## C18A11.3 – DUF4309 domain-containing protein in Caenorhabditis elegans [Q18068]

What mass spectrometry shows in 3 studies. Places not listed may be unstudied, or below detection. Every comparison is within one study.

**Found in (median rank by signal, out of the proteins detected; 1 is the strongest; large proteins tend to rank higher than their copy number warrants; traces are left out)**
intestine [#1000 of 2100 (1 study)]

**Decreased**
whole L1 larvae of Caenorhabditis elegans (wild type N2) | UV-B (60 mJ/cm2, 6 h) vs mock treatment | 1.6× (n=5)
whole L1 larvae of Caenorhabditis elegans lin-52(n771) mutants | UV-B (60 mJ/cm2, 6 h) vs mock treatment | 1.8× (n=5)

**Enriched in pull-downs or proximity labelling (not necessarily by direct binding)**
TurboID proximity-labelling pull-downs from adult Caenorhabditis elegans | TurboID::PRG-1 pull-down vs TurboID::PIE-1 3'UTR control | 2.9× (n=3)

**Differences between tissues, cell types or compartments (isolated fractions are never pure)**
Caenorhabditis elegans | gonad vs intestine, single-worm tissue | quantified only in intestine, 1 worm (n=6)